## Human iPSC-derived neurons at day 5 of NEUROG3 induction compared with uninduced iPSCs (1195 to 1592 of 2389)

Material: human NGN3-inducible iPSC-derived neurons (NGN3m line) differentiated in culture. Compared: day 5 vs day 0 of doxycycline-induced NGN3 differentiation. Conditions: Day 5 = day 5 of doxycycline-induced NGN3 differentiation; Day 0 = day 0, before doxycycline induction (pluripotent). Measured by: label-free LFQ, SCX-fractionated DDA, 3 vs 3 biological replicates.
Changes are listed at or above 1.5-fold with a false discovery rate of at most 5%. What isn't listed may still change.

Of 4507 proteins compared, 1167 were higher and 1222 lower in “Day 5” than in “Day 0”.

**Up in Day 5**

| Gene | Fold | Consistent replicates |
| --- | --- | --- |
| HNRNPR | 2.5x | 3/3 |
| NDUFS7 | 2.5x | 3/3 |
| CHD7 | 2.5x | 3/3 |
| DNAJC5 | 2.5x | 3/3 |
| RAB5B | 2.5x | 3/3 |
| DHRS1 | 2.4x | 3/3 |
| RTN3 | 2.4x | 3/3 |
| MTMR9 | 2.4x | 3/3 |
| SLC25A6 | 2.4x | 3/3 |
| FLOT2 | 2.4x | 3/3 |
| GANAB | 2.4x | 3/3 |
| PCK2 | 2.4x | 3/3 |
| ATP1A3 | 2.4x | 3/3 |
| SRSF10 | 2.4x | 3/3 |
| SCRN1 | 2.4x | 3/3 |
| NDUFS3 | 2.4x | 3/3 |
| GSTK1 | 2.4x | 3/3 |
| SEPTIN11 | 2.4x | 3/3 |
| DGLUCY | 2.4x | 3/3 |
| HNRNPA2B1 | 2.4x | 3/3 |
| VEZF1 | 2.4x | 3/3 |
| S100A11 | 2.4x | 3/3 |
| NDUFB8 | 2.4x | 3/3 |
| SREK1 | 2.4x | 3/3 |
| IDH3A | 2.4x | 3/3 |
| FAF2 | 2.4x | 3/3 |
| COX6C | 2.4x | 3/3 |
| SLC25A3 | 2.4x | 3/3 |
| MPST | 2.4x | 3/3 |
| PYCR1 | 2.4x | 3/3 |
| COX7A2L | 2.3x | 3/3 |
| SCML2 | 2.3x | 3/3 |
| RNH1 | 2.3x | 3/3 |
| GLS | 2.3x | 3/3 |
| HMGCL | 2.3x | 3/3 |
| LEMD2 | 2.3x | 3/3 |
| ANP32B | 2.3x | 3/3 |
| ZNF318 | 2.3x | 3/3 |
| CDC42BPB | 2.3x | 3/3 |
| HNRNPH3 | 2.3x | 3/3 |
| MAP1S | 2.3x | 3/3 |
| PDK1 | 2.3x | 3/3 |
| CDK5 | 2.3x | 3/3 |
| GAMT | 2.3x | 3/3 |
| HADH | 2.3x | 3/3 |
| DARS2 | 2.3x | 3/3 |
| ACAT1 | 2.3x | 3/3 |
| BCAR1 | 2.3x | 3/3 |
| SOD2 | 2.3x | 3/3 |
| TRIM13 | 2.3x | 3/3 |
| ALDH2 | 2.3x | 3/3 |
| LSS | 2.3x | 3/3 |
| SFXN1 | 2.3x | 3/3 |
| GATD3 | 2.3x | 3/3 |
| TARDBP | 2.3x | 3/3 |
| ATP5PD | 2.3x | 3/3 |
| MARK2 | 2.3x | 3/3 |
| NOVA2 | 2.3x | 3/3 |
| COX6B1 | 2.2x | 3/3 |
| PRKD3 | 2.2x | 3/3 |
| TRIO | 2.2x | 3/3 |
| SRSF1 | 2.2x | 3/3 |
| OXR1 | 2.2x | 3/3 |
| EPHX1 | 2.2x | 3/3 |
| DEGS1 | 2.2x | 3/3 |
| LYRM7 | 2.2x | 3/3 |
| GNPAT | 2.2x | 3/3 |
| TMED5 | 2.2x | 3/3 |
| TOR1A | 2.2x | 3/3 |
| SPCS2 | 2.2x | 3/3 |
| PPP1R21 | 2.2x | 3/3 |
| NDUFV2 | 2.2x | 3/3 |
| MPP7 | 2.2x | 3/3 |
| NIPBL | 2.2x | 3/3 |
| BRD1 | 2.2x | 3/3 |
| PTGES2 | 2.2x | 3/3 |
| STAM | 2.2x | 3/3 |
| LMNB2 | 2.2x | 3/3 |
| TMEM30A | 2.2x | 3/3 |
| ACADSB | 2.2x | 3/3 |
| AKR1B1 | 2.2x | 3/3 |
| MPC2 | 2.2x | 3/3 |
| HERC1 | 2.2x | 3/3 |
| VDAC2 | 2.2x | 3/3 |
| SRSF9 | 2.2x | 3/3 |
| RAP1GDS1 | 2.2x | 3/3 |
| GGH | 2.2x | 3/3 |
| MPDU1 | 2.2x | 3/3 |
| SCFD2 | 2.2x | 3/3 |
| TINF2 | 2.2x | 2/2 |
| BAZ1B | 2.2x | 3/3 |
| PCCA | 2.2x | 3/3 |
| SUCLA2 | 2.2x | 3/3 |
| HOOK3 | 2.2x | 3/3 |
| ZNF608 | 2.2x | 3/3 |
| ZNF280C | 2.2x | 3/3 |
| NDUFA9 | 2.2x | 3/3 |
| H3-3A/H3-5 | 2.2x | 3/3 |
| RAB8A | 2.2x | 3/3 |
| TMX3 | 2.2x | 3/3 |
| SFPQ | 2.2x | 3/3 |
| FOXRED1 | 2.2x | 3/3 |
| MAPK8 | 2.2x | 3/3 |
| NDUFV1 | 2.2x | 3/3 |
| HNRNPH1 | 2.2x | 3/3 |
| TIMM50 | 2.2x | 3/3 |
| GM2A | 2.2x | 3/3 |
| ELAVL1 | 2.2x | 3/3 |
| SGPL1 | 2.2x | 3/3 |
| USP47 | 2.2x | 3/3 |
| M0QYT0 | 2.2x | 3/3 |
| SEPTIN3 | 2.2x | 3/3 |
| UBE2L6 | 2.2x | 2/2 |
| KAT2A | 2.2x | 3/3 |
| CASP3 | 2.2x | 3/3 |
| DAAM1 | 2.1x | 3/3 |
| ANXA2/ANXA2P2 | 2.1x | 3/3 |
| NXF1 | 2.1x | 3/3 |
| RAB7A | 2.1x | 3/3 |
| PLOD1 | 2.1x | 3/3 |
| CENPV | 2.1x | 3/3 |
| CYP51A1 | 2.1x | 3/3 |
| SLC39A10 | 2.1x | 3/3 |
| PRKAR2A | 2.1x | 3/3 |
| APOO | 2.1x | 3/3 |
| BCKDHA | 2.1x | 3/3 |
| ATP5F1C | 2.1x | 3/3 |
| PPP2R5C | 2.1x | 3/3 |
| CORO7-PAM16 | 2.1x | 3/3 |
| PITRM1 | 2.1x | 3/3 |
| LANCL1 | 2.1x | 3/3 |
| CALM3/CALM2/CALM1 | 2.1x | 3/3 |
| LDLR | 2.1x | 3/3 |
| TERF2 | 2.1x | 3/3 |
| IMPDH1 | 2.1x | 3/3 |
| SYNJ2BP | 2.1x | 3/3 |
| FXR2 | 2.1x | 3/3 |
| RBFOX2/RBFOX1 | 2.1x | 3/3 |
| CCDC90B | 2.1x | 3/3 |
| PPP4R1 | 2.1x | 3/3 |
| TMEM209 | 2.1x | 3/3 |
| FSD1 | 2.1x | 3/3 |
| ACAA2 | 2.1x | 3/3 |
| UFL1 | 2.1x | 3/3 |
| ATP5PB | 2.1x | 3/3 |
| DLD | 2.1x | 3/3 |
| ATP2A2 | 2.1x | 3/3 |
| ATP5ME | 2.1x | 3/3 |
| SDF2 | 2.1x | 3/3 |
| CARS2 | 2.1x | 3/3 |
| FARP2 | 2.1x | 3/3 |
| ATP5PO | 2.1x | 3/3 |
| SMARCD1 | 2.1x | 3/3 |
| MCCC1 | 2.1x | 3/3 |
| ESYT2 | 2.1x | 3/3 |
| REEP5 | 2.1x | 3/3 |
| PDHA1 | 2.1x | 3/3 |
| EXOC1 | 2.1x | 3/3 |
| SHOC2 | 2.1x | 3/3 |
| RCOR2 | 2.1x | 3/3 |
| GSTM2 | 2.1x | 3/3 |
| SYNE2 | 2x | 3/3 |
| VAV2 | 2x | 3/3 |
| PTPN1 | 2x | 3/3 |
| PLRG1 | 2x | 3/3 |
| PDHB | 2x | 3/3 |
| NSF | 2x | 3/3 |
| CLTB | 2x | 3/3 |
| CYB5B | 2x | 3/3 |
| NCBP3 | 2x | 3/3 |
| KIF5B | 2x | 3/3 |
| MTX1 | 2x | 3/3 |
| SNX9 | 2x | 3/3 |
| HNRNPU | 2x | 3/3 |
| NAPG | 2x | 3/3 |
| FRYL | 2x | 3/3 |
| EXOC8 | 2x | 3/3 |
| DDRGK1 | 2x | 3/3 |
| HMOX2 | 2x | 3/3 |
| TRIM2 | 2x | 3/3 |
| STX5 | 2x | 3/3 |
| VPS11 | 2x | 3/3 |
| TXN2 | 2x | 3/3 |
| IRGQ | 2x | 3/3 |
| CPVL | 2x | 3/3 |
| ARF6 | 2x | 3/3 |
| BAZ2A | 2x | 3/3 |
| MTA2 | 2x | 3/3 |
| MCAT | 2x | 3/3 |
| NDUFB7 | 2x | 3/3 |
| NCSTN | 2x | 3/3 |
| SNRPD3 | 2x | 3/3 |
| MRPL55 | 2x | 3/3 |
| MLLT11 | 2x | 3/3 |
| KGD4 | 2x | 3/3 |
| MTIF3 | 2x | 2/2 |
| COMMD3-BMI1 | 2x | 3/3 |
| HIP1 | 2x | 3/3 |

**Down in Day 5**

| Symbol | Fold | Consistent replicates |
| --- | --- | --- |
| MDH1 | 2.3x | 3/3 |
| PAIP1 | 2.3x | 3/3 |
| EIF3G | 2.3x | 3/3 |
| ALDOA | 2.3x | 3/3 |
| PABPC1 | 2.3x | 3/3 |
| RRP15 | 2.3x | 3/3 |
| MLH1 | 2.3x | 3/3 |
| PTMA | 2.3x | 3/3 |
| CTH | 2.3x | 3/3 |
| DHX37 | 2.3x | 3/3 |
| ZNRD2 | 2.3x | 3/3 |
| GFPT1 | 2.3x | 3/3 |
| PIK3C2A | 2.3x | 3/3 |
| RANBP3 | 2.3x | 3/3 |
| PAICS | 2.3x | 3/3 |
| METAP2 | 2.3x | 3/3 |
| PPP4R2 | 2.3x | 3/3 |
| THOP1 | 2.3x | 3/3 |
| PFKP | 2.3x | 3/3 |
| HSPA4 | 2.2x | 3/3 |
| DYSF | 2.2x | 3/3 |
| RPIA | 2.2x | 3/3 |
| ATXN2L | 2.2x | 3/3 |
| UBE2V1 | 2.2x | 3/3 |
| SWAP70 | 2.2x | 3/3 |
| USP8 | 2.2x | 3/3 |
| CLINT1 | 2.2x | 3/3 |
| CSRP2 | 2.2x | 3/3 |
| UBE2H | 2.2x | 3/3 |
| DSCC1 | 2.2x | 3/3 |
| ARK2N | 2.2x | 2/2 |
| CUSTOS | 2.2x | 3/3 |
| YTHDF3 | 2.2x | 3/3 |
| ELAC2 | 2.2x | 3/3 |
| ZCCHC3 | 2.2x | 3/3 |
| UBAP2L | 2.2x | 3/3 |
| GLRX3 | 2.2x | 3/3 |
| GPI | 2.2x | 3/3 |
| EDF1 | 2.2x | 3/3 |
| SHMT1 | 2.2x | 3/3 |
| GEMIN5 | 2.2x | 3/3 |
| PCBP3 | 2.2x | 3/3 |
| NUDCD1 | 2.2x | 3/3 |
| PAK1 | 2.2x | 3/3 |
| QTRT1 | 2.2x | 3/3 |
| RNASEH2A | 2.2x | 3/3 |
| PLIN3 | 2.2x | 3/3 |
| IFT25 | 2.2x | 3/3 |
| GFUS | 2.2x | 3/3 |
| RPL10A | 2.2x | 3/3 |
| MYO1E | 2.2x | 3/3 |
| KLHDC4 | 2.2x | 2/2 |
| CIP2A | 2.2x | 3/3 |
| EIF1AD | 2.2x | 3/3 |
| RPL31 | 2.2x | 3/3 |
| CLIC4 | 2.2x | 3/3 |
| CHD1L | 2.2x | 3/3 |
| PFN1 | 2.2x | 3/3 |
| USP10 | 2.2x | 3/3 |
| DNAJC8 | 2.2x | 3/3 |
| PCF11 | 2.2x | 3/3 |
| RPS6 | 2.2x | 3/3 |
| EIF4G1 | 2.2x | 3/3 |
| PHF23 | 2.2x | 3/3 |
| E2F4 | 2.2x | 3/3 |
| EIF5A/EIF5AL1 | 2.2x | 3/3 |
| SETD3 | 2.2x | 3/3 |
| PRMT3 | 2.2x | 3/3 |
| STK38L | 2.2x | 3/3 |
| METTL13 | 2.2x | 3/3 |
| ZFAND1 | 2.2x | 2/2 |
| MVD | 2.2x | 3/3 |
| NCOR2 | 2.2x | 3/3 |
| GMPR2 | 2.1x | 3/3 |
| RPLP0/RPLP0P6 | 2.1x | 3/3 |
| MTAP | 2.1x | 3/3 |
| PALM2AKAP2 | 2.1x | 3/3 |
| DFFA | 2.1x | 3/3 |
| IPO5 | 2.1x | 3/3 |
| ZYX | 2.1x | 3/3 |
| DNAJC9 | 2.1x | 3/3 |
| KIF20A | 2.1x | 3/3 |
| NELFE | 2.1x | 3/3 |
| CSRP1 | 2.1x | 3/3 |
| SPC25 | 2.1x | 3/3 |
| GTF2E1 | 2.1x | 2/2 |
| ZNF281 | 2.1x | 3/3 |
| ITGAV | 2.1x | 3/3 |
| CNDP2 | 2.1x | 3/3 |
| EIF3K | 2.1x | 3/3 |
| RPL22 | 2.1x | 3/3 |
| CTSC | 2.1x | 3/3 |
| ARFIP1 | 2.1x | 3/3 |
| ADD3 | 2.1x | 3/3 |
| METTL1 | 2.1x | 2/2 |
| RPS14 | 2.1x | 3/3 |
| TIMM8B | 2.1x | 3/3 |
| CNOT3 | 2.1x | 3/3 |
| FAM118B | 2.1x | 3/3 |
| SDAD1 | 2.1x | 3/3 |
| NUDT9 | 2.1x | 3/3 |
| RFC1 | 2.1x | 3/3 |
| YBX1 | 2.1x | 3/3 |
| TTLL12 | 2.1x | 3/3 |
| CDC37 | 2.1x | 3/3 |
| SMG8 | 2.1x | 2/2 |
| NAA10 | 2.1x | 3/3 |
| AKAP9 | 2.1x | 3/3 |
| HTATIP2 | 2.1x | 3/3 |
| TERF1 | 2.1x | 3/3 |
| PDAP1 | 2.1x | 3/3 |
| MCM5 | 2.1x | 3/3 |
| PPP4R3A | 2.1x | 3/3 |
| FEN1 | 2.1x | 3/3 |
| EEF2 | 2.1x | 3/3 |
| DDX6 | 2.1x | 3/3 |
| PTPN12 | 2.1x | 3/3 |
| RRM1 | 2.1x | 3/3 |
| XPOT | 2.1x | 3/3 |
| CHD8 | 2.1x | 3/3 |
| RNF114 | 2.1x | 3/3 |
| VRK2 | 2.1x | 3/3 |
| BCCIP | 2.1x | 3/3 |
| STX3 | 2.1x | 2/2 |
| RPE/RPEL1 | 2.1x | 3/3 |
| SAE1 | 2.1x | 3/3 |
| TLN1 | 2.1x | 3/3 |
| KDM3B | 2.1x | 3/3 |
| SLC4A1AP | 2.1x | 2/2 |
| CAPG | 2.1x | 3/3 |
| SMC4 | 2.1x | 3/3 |
| RACK1 | 2.1x | 3/3 |
| NSD1 | 2x | 3/3 |
| UGDH | 2x | 3/3 |
| FAM117B | 2x | 2/2 |
| PEA15 | 2x | 3/3 |
| RIOK1 | 2x | 2/2 |
| THUMPD1 | 2x | 3/3 |
| LSG1 | 2x | 3/3 |
| PSIP1 | 2x | 3/3 |
| LSM14A | 2x | 3/3 |
| RPL37A | 2x | 3/3 |
| CCNL2 | 2x | 2/2 |
| SNX27 | 2x | 3/3 |
| TARBP2 | 2x | 3/3 |
| BIRC5 | 2x | 2/2 |
| RPL18 | 2x | 3/3 |
| GART | 2x | 3/3 |
| BZW1 | 2x | 3/3 |
| RPS5 | 2x | 3/3 |
| UBR5 | 2x | 3/3 |
| MAP2K6 | 2x | 3/3 |
| SLC1A5 | 2x | 3/3 |
| TRIM59 | 2x | 3/3 |
| NUDT5 | 2x | 3/3 |
| ANKRD17 | 2x | 3/3 |
| NOA1 | 2x | 3/3 |
| GCC2 | 2x | 3/3 |
| HSPA8 | 2x | 3/3 |
| GMPS | 2x | 3/3 |
| ADNP2 | 2x | 3/3 |
| XRCC4 | 2x | 3/3 |
| RPL30 | 2x | 3/3 |
| KNTC1 | 2x | 3/3 |
| ADA | 2x | 2/2 |
| SH3GL1 | 2x | 3/3 |
| STRAP | 2x | 3/3 |
| UBLCP1 | 2x | 3/3 |
| L1RE1 | 2x | 2/2 |
| TRIP13 | 2x | 2/2 |
| NSUN5 | 2x | 3/3 |
| PPA1 | 2x | 3/3 |
| DNAJB6 | 2x | 3/3 |
| RPL7A | 2x | 3/3 |
| MAT2A | 2x | 3/3 |
| RPS12 | 2x | 3/3 |
| EP300 | 2x | 3/3 |
| ACBD6 | 2x | 3/3 |
| GYG1 | 1.9x | 3/3 |
| ETF1 | 1.9x | 3/3 |
| SMC5 | 1.9x | 3/3 |
| EXOSC3 | 1.9x | 3/3 |
| TLN2 | 1.9x | 3/3 |
| SET/SETSIP | 1.9x | 3/3 |
| EEF1G | 1.9x | 3/3 |
| THYN1 | 1.9x | 3/3 |
| GID8 | 1.9x | 3/3 |
| RPL12 | 1.9x | 3/3 |
| SIRT5 | 1.9x | 2/2 |
| TRIM33 | 1.9x | 3/3 |
| HSPA14 | 1.9x | 3/3 |
| RRAS2 | 1.9x | 3/3 |
| THUMPD3 | 1.9x | 3/3 |
| GPC4 | 1.9x | 3/3 |
| DIAPH1 | 1.9x | 3/3 |
| UHRF1 | 1.9x | 3/3 |
| APRT | 1.9x | 3/3 |
| PACSIN2 | 1.9x | 3/3 |

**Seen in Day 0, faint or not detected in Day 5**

| Gene name | Replicates detected |
| --- | --- |
| CACHD1 | 3/3 |
| CARD11 | 3/3 |